== hnt1, Adenosine 5'-monophosphoramidase hnt1, Schizosaccharomyces pombe ==

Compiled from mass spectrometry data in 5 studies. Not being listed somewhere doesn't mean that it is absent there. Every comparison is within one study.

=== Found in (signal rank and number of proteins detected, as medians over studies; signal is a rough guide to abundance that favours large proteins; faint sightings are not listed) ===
cultured cells	no. 590 of 1800 (4 studies, 320 to 790)

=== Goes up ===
phosphate starvation for 12 h vs phosphate-replete medium — culture medium of Schizosaccharomyces pombe cells grown in defined synthetic medium for 12 h — 1.8-fold (n=3)

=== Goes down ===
thiamine (6 h, slp1 repression) vs 0 h — fission yeast p41-nmt1:slp1 cells grown in EMM — 1.6-fold (n=4)